## S6k (Ribosomal protein S6 kinase) in Drosophila melanogaster

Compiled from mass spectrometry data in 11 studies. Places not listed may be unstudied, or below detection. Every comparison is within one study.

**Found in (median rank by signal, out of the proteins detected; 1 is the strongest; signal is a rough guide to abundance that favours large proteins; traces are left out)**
larva | no. 1200 of 5100 (2 studies)
prepupa | no. 1500 of 6900 (1 study)
S2R+ cells | no. 1500 of 4200 (1 study)
testis | no. 1900 of 5700 (1 study)
whole body | no. 2300 of 4900 (2 studies, 1700 to 3000)
head | no. 2500 of 5300 (3 studies, 1000 to 3200)

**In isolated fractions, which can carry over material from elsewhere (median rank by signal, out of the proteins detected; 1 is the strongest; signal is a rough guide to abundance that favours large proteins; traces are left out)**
L2-4 cells, soluble nuclear extract | no. 550 of 3800 (1 study)
L2-4 cells, final pellet | no. 710 of 3300 (1 study)
L2-4 cells, cytoplasm | no. 840 of 3300 (1 study)
L2-4 cells, membranes | no. 1000 of 3900 (1 study)
L2-4 cells, chromatin | no. 1000 of 3400 (1 study)

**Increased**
P. entomophila infection (6 h) vs uninfected [dissected guts of adult male Drosophila melanogaster]: 1.7-fold (n=5)
P. entomophila infection (16 h) vs uninfected [dissected guts of adult male Drosophila melanogaster]: 1.8-fold (n=5)
P. entomophila infection (16 h) vs uninfected [dissected guts of adult female Drosophila melanogaster]: 2.3-fold (n=5)

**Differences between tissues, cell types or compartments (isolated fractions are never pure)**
jump muscle vs flight muscle [Drosophila melanogaster]: 2.2-fold lower (n=2)